== Oryctolagus cuniculus PITPNB (Phosphatidylinositol transfer protein beta) ==

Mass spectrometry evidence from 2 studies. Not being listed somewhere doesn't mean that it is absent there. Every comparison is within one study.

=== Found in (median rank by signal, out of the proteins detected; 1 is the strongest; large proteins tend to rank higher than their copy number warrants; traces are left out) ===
liver [rank 560 of 1100 (1 study)]
heart left ventricle [rank 1400 of 4300 (1 study)]
liver (Oryctolagus cuniculus with Rabbit haemorrhagic disease virus) [rank 760 of 1200 (1 study)]